# Proteasome subunit beta type-10 (PSMB10) in Homo sapiens (entries 1 to 204 of 613)

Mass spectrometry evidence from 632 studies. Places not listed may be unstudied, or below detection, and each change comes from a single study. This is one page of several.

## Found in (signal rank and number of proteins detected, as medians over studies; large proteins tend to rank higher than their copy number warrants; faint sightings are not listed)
jejunal mucosa | no. 270 of 6400 (1 study)
CD8+ T cell clones | no. 210 of 2800 (1 study)
memory T cells | no. 390 of 5500 (1 study)
jejunal enterocytes | no. 450 of 6200 (1 study)
HEL cells | no. 460 of 5500 (1 study)
mobilized peripheral blood CD34+ cells | no. 620 of 8300 (1 study)
naive T cells | no. 550 of 5400 (1 study)
LP-1 cells | no. 760 of 8100 (1 study)
gastric tumor tissue immune cells | no. 350 of 1600 (1 study)
leukemic stem/progenitor cells | no. 790 of 7800 (1 study)
CD4+ CAR-T cells | no. 650 of 5100 (1 study)
pancreatic cancer cell lines | no. 540 of 3500 (1 study)
lymphoma cell lines | no. 920 of 9100 (1 study)
duodenum | no. 370 of 1500 (1 study)
chronic lymphocytic leukemia cells | no. 600 of 3800 (3 studies, 330 to 1400)
CD8+ CAR-T cells | no. 780 of 6400 (1 study)
CD34+ hematopoietic stem/progenitor cells | no. 850 of 7000 (1 study)
jejunal enteroids | no. 850 of 6700 (1 study)
circulating osteoprogenitor cells | no. 550 of 2900 (1 study)
T cells | no. 650 of 3700 (7 studies, 260 to 2000)
induced regulatory T cells | no. 640 of 3500 (1 study)
AML blasts | no. 850 of 5800 (2 studies, 630 to 1100)
tumor interstitial fluid | no. 530 of 2200 (1 study)
OPM-2 cells | no. 1000 of 8100 (1 study)
B cells | no. 610 of 2900 (3 studies, 390 to 2500)
bone marrow | no. 720 of 3800 (2 studies, 570 to 880)
CD8+ T cells | no. 570 of 2400 (4 studies, 330 to 810)
naive B cells | no. 690 of 3300 (2 studies, 360 to 1000)
CD4+ T cells | no. 900 of 5200 (4 studies, 630 to 2100)
activated CD4+ T cells | no. 750 of 3400 (1 study)
HMy2.C1R cells | no. 1100 of 7700 (1 study)
SD-1 cells | no. 970 of 5700 (1 study)
AMO-1 cells | no. 820 of 3900 (2 studies, 690 to 940)
intervertebral disc (Homo sapiens with Mycobacterium tuberculosis) | no. 500 of 1400 (1 study)
vertebra | no. 1000 of 5700 (1 study)
sputum | no. 690 of 2600 (1 study)
monocytes | no. 740 of 2900 (4 studies, 550 to 800)
SeAx cells | no. 810 of 3500 (1 study)
monocyte-derived mature dendritic cells | no. 860 of 3900 (1 study)
rectal cancer | no. 900 of 4000 (1 study)
ocular surface | no. 580 of 1600 (1 study)
thyroid gland | no. 750 of 2700 (2 studies, 400 to 1100)
monocyte-derived mature dendritic cells (Homo sapiens with Human alphaherpesvirus 1) | no. 920 of 3900 (1 study)
CD3+ T cells | no. 830 of 3100 (1 study)
monocyte-derived mature dendritic cells (Homo sapiens with Human alphaherpesvirus 2) | no. 940 of 3900 (1 study)
nasal secretions | no. 570 of 1400 (1 study)
vertebral bone marrow | no. 420 of 760 (1 study)
intestinal epithelial cell monolayers | no. 1100 of 5500 (1 study)
MDA-MB-415 cells | no. 1000 of 4000 (1 study)
mature monocyte-derived dendritic cells (Homo sapiens with human herpesvirus 2) | no. 980 of 3800 (1 study)
tear fluid | no. 820 of 2700 (6 studies, 470 to 1200)
mature monocyte-derived dendritic cells | no. 970 of 3800 (1 study)
upper respiratory tract swabs (Homo sapiens with Severe acute respiratory syndrome coronavirus 2) | no. 550 of 1200 (1 study)
tonsil | no. 960 of 3600 (2 studies, 620 to 1300)
monocytes (Homo sapiens with Zika virus) | no. 860 of 2800 (1 study)
THP-1 macrophages | no. 1100 of 4800 (8 studies, middle half 830 to 1600)
appendix | no. 740 of 2000 (1 study)
peripheral blood mononuclear cells | no. 1300 of 5900 (5 studies, 410 to 3100)
CD34+ bone marrow cells | no. 1100 of 4100 (1 study)
CHME3 cells | no. 1000 of 3800 (1 study)
PL-21 cells | no. 1300 of 5700 (1 study)
enteroids | no. 1400 of 6300 (1 study)
AML cells | no. 1300 of 5800 (4 studies, 1000 to 1400)
pancreatic tumor | no. 1500 of 7600 (3 studies, 1000 to 2200)
KG-1a cells | no. 1300 of 6000 (1 study)
THP-1 cells | no. 1200 of 4800 (17 studies, middle half 1100 to 1700)
lung adenocarcinoma cells | no. 1300 of 5600 (3 studies, 720 to 3100)
SEM cells | no. 1600 of 8100 (1 study)
surgical drain fluid | no. 720 of 1700 (1 study)
THP-1 cells (Homo sapiens with Mycobacterium marinum) | no. 970 of 3100 (1 study)
pancreas | no. 1400 of 6200 (1 study)
macrophages | no. 1100 of 3600 (2 studies)
regulatory T cells | no. 980 of 3100 (1 study)
umbilical cord blood | no. 830 of 2200 (1 study)
semen | no. 760 of 1800 (1 study)
cultured adipocytes | no. 1400 of 6000 (1 study)
HCC1937 cells | no. 1100 of 4100 (1 study)
conventional CD4+ T cells | no. 980 of 3000 (1 study)
THP-1 cells (Homo sapiens with Semliki Forest virus) | no. 1300 of 4900 (1 study)
head and neck squamous cell carcinoma tumor | no. 1800 of 9200 (1 study)
peripheral blood leukemia cells | no. 1400 of 5600 (3 studies, 1300 to 1600)
colon | no. 1200 of 4300 (8 studies, middle half 920 to 1600)
melanoma tumor | no. 980 of 2700 (1 study)
pelvis | no. 1400 of 5400 (1 study)
neutrophils | no. 1000 of 3100 (4 studies, 440 to 1600)
786-O cells | no. 760 of 1600 (1 study)
lymphoblastoid cells | no. 1100 of 3600 (2 studies, 940 to 1300)
monocyte-derived dendritic cells | no. 880 of 2100 (1 study)
monocyte-derived macrophages | no. 1300 of 4300 (9 studies, middle half 1000 to 1600)
endometrium | no. 1200 of 4000 (1 study)
adrenal gland | no. 1500 of 6300 (3 studies, 1100 to 3000)
bile duct | no. 1300 of 4600 (1 study)
lymph node | no. 870 of 2000 (1 study)
small intestine epithelium | no. 580 of 890 (1 study)
ovarian tumor | no. 1700 of 7300 (3 studies, 1000 to 1900)
melanoma | no. 1700 of 7300 (3 studies, 1400 to 4900)
KGN cells | no. 1300 of 4100 (3 studies, 1200 to 1500)
intermediate monocytes | no. 1300 of 4100 (1 study)
colon goblet cells | no. 1700 of 6800 (1 study)
urinary bladder | no. 1400 of 4600 (1 study)
OCI-AML3 cells | no. 1300 of 4300 (3 studies, 750 to 1400)
OCI-AML5 cells | no. 1600 of 5900 (1 study)
SET-2 cells | no. 1600 of 5900 (1 study)
Ramos cells | no. 1400 of 4500 (5 studies, 520 to 1600)
colorectal adenoma | no. 1500 of 5200 (2 studies, 1000 to 1900)
microglia | no. 1700 of 7200 (1 study)
OCI-AML2 cells | no. 1500 of 5200 (2 studies, 1400 to 1600)
A431 cells | no. 1800 of 7900 (3 studies, 1200 to 4300)
MUTZ-3 cells | no. 1300 of 4200 (1 study)
ME-1 cells | no. 1600 of 5800 (1 study)
gastric tumor tissue | no. 800 of 1500 (1 study)
EOL-1 cells | no. 1600 of 5900 (1 study)
stratum corneum | no. 1200 of 3500 (1 study)
peripheral blood AML blasts | no. 1600 of 5500 (1 study)
ML-2 cells | no. 1600 of 5800 (1 study)
pericytes | no. 1700 of 6500 (1 study)
T2 cells | no. 1500 of 4700 (1 study)
tumor | no. 1700 of 6200 (1 study)
liver metastasis | no. 1800 of 7000 (1 study)
MM.1S cells | no. 1600 of 5600 (8 studies, middle half 1200 to 2300)
skull | no. 1400 of 4200 (2 studies, 1300 to 1500)
esophageal epithelium | no. 1100 of 2500 (1 study)
Capan-2 cells | no. 1500 of 4900 (1 study)
tear fluid and conjunctival cells | no. 720 of 1100 (1 study)
MOLT-4 cells | no. 1600 of 5600 (2 studies, 1200 to 2100)
RS4;11 cells | no. 1700 of 5800 (1 study)
glomerulus | no. 1200 of 2900 (2 studies)
mature monocyte-derived dendritic cells (Homo sapiens with human herpesvirus 1) | no. 1400 of 3800 (1 study)
terminal ileum | no. 880 of 1500 (1 study)
MD55A3 cells | no. 2000 of 7700 (1 study)
Calu-3 cells (Homo sapiens with Severe acute respiratory syndrome coronavirus 2) | no. 1900 of 7400 (4 studies, 1200 to 3000)
distal colon | no. 900 of 1600 (1 study)
gastric tumor stroma | no. 900 of 1500 (1 study)
colon submucosa/wall | no. 1300 of 3000 (1 study)
blood neutrophils | no. 1400 of 3900 (8 studies, middle half 740 to 1700)
colon mucosa | no. 1400 of 3700 (4 studies, 860 to 1800)
KG-1 cells | no. 1800 of 6000 (1 study)
mural thrombus | no. 960 of 1700 (1 study)
breast tumor | no. 1300 of 2900 (7 studies, 530 to 1900)
bone marrow plasma cells | no. 1600 of 4900 (2 studies, 1000 to 2200)
proximal colon | no. 920 of 1600 (1 study)
choroid plexus organoids | no. 1800 of 6300 (1 study)
RPMI-8226 cells | no. 1800 of 6200 (2 studies, 1800 to 1900)
bone marrow leukemic blasts | no. 1100 of 2200 (1 study)
lung tumor | no. 1600 of 4700 (5 studies, 1100 to 2300)
platelets | no. 1400 of 3500 (5 studies, 700 to 2100)
spleen | no. 1300 of 3200 (1 study)
BT-20 cells | no. 1800 of 6000 (2 studies, 640 to 3000)
uterine fluid | no. 1200 of 2400 (1 study)
synovial membrane | no. 2000 of 7000 (1 study)
bronchoalveolar lavage fluid | no. 1000 of 1900 (4 studies, 490 to 1200)
Caki-1 cells | no. 1100 of 2200 (1 study)
visceral adipose tissue | no. 960 of 1600 (1 study)
pericytes (Homo sapiens with Severe acute respiratory syndrome coronavirus 2) | no. 2000 of 6500 (1 study)
ileum | no. 1500 of 3500 (1 study)
pancreatic ductal adenocarcinoma xenograft (Homo sapiens with Mus musculus) | no. 1300 of 2800 (1 study)
thyroid | no. 1100 of 2000 (2 studies, 980 to 1200)
colorectal tumor | no. 1600 of 4000 (5 studies, 760 to 2200)
MV4-11 cells | no. 2000 of 6300 (6 studies, 990 to 4400)
pericytes (Homo sapiens with Human immunodeficiency virus 1 with Severe acute respiratory syndrome coronavirus 2) | no. 2000 of 6500 (1 study)
esophagus | no. 1900 of 5800 (3 studies, 1700 to 2900)
blood platelets | no. 1100 of 1900 (1 study)
NALM-6 cells | no. 2300 of 8100 (1 study)
NB4 cells | no. 1800 of 4900 (2 studies, 690 to 2900)
CD4+CCR6+ T cells | no. 1800 of 5000 (1 study)
3D bone model | no. 1500 of 3300 (1 study)
KMS-34 cells | no. 1800 of 4700 (1 study)
lymph node perfusate | no. 1000 of 1500 (1 study)
subcutaneous adipose tissue | no. 1800 of 4800 (2 studies, 920 to 2700)
HPAF-II cells | no. 1500 of 3400 (2 studies, 680 to 2400)
hematopoietic stem cells | no. 1500 of 3500 (1 study)
Burkitt lymphoma tumor | no. 1800 of 4900 (1 study)
HFF-1 cells (Homo sapiens with Human betaherpesvirus 5) | no. 1900 of 5100 (1 study)
SNU-387 cells | no. 2100 of 6300 (2 studies, 1300 to 2900)
H1792 cells | no. 1400 of 2900 (1 study)
placenta | no. 1400 of 2500 (1 study)
cancer-associated fibroblasts | no. 2200 of 6700 (2 studies, 1700 to 2700)
lung | no. 1600 of 3400 (9 studies, middle half 1000 to 2200)
SIG-M5 cells | no. 2100 of 5800 (1 study)
colorectal cancer organoids | no. 2200 of 6400 (1 study)
iPSC-derived microglia | no. 2200 of 6700 (2 studies, 1800 to 2600)
prostate | no. 1900 of 4700 (2 studies, 1400 to 2300)
JeKo-1 cells | no. 2000 of 5500 (1 study)
liver | no. 1900 of 4700 (19 studies, middle half 1600 to 2300)
Calu-3 cells | no. 2400 of 7400 (2 studies, 1100 to 3700)
pancreatic neuroendocrine neoplasm | no. 2300 of 7000 (1 study)
SKM-1 cells | no. 2200 of 6000 (1 study)
TT cells | no. 2500 of 8100 (1 study)
hepatocytes | no. 1800 of 4100 (7 studies, 1400 to 3500)
DAOY cells | no. 2400 of 7000 (1 study)
thrombus | no. 1400 of 2300 (1 study)
low-grade serous ovarian carcinoma cell lines | no. 2100 of 5500 (1 study)
SCaBER cells | no. 2100 of 5400 (1 study)
acute myeloid leukemia cells | no. 1900 of 4300 (1 study)
SK-HEP-1 cells | no. 1700 of 3600 (1 study)
pelvis bone marrow | no. 2100 of 5500 (1 study)
kidney | no. 1500 of 2700 (4 studies, 1300 to 1900)
HL-60 cells | no. 2200 of 5500 (2 studies, 1700 to 2600)
right atrial appendage | no. 1800 of 3900 (1 study)
T24 cells | no. 2600 of 7700 (2 studies, 1700 to 3400)
RPE1 cells | no. 1900 of 4200 (2 studies, 1800 to 2000)
thymus | no. 1600 of 3100 (1 study)
SW1463 cells | no. 2700 of 8600 (1 study)
SK-N-BE(2) cells | no. 2600 of 7600 (1 study)